== PBANKA_1202400, 60S ribosomal protein L13, putative, Plasmodium berghei ==

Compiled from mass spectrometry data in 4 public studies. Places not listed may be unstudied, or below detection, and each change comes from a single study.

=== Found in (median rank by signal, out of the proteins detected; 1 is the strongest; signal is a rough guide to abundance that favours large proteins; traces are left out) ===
  zygotes  rank 180 of 1200 (1 study)
  schizonts  rank 240 of 1800 (1 study)
  salivary gland (Anopheles gambiae with Plasmodium berghei)  rank 1700 of 3000 (1 study)

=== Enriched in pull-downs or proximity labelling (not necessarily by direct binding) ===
  anti-RFP pull-downs from Plasmodium berghei ANKA schizonts; mCherry-PP1c pull-down vs wild-type control pull-down: 2.8× (n=5)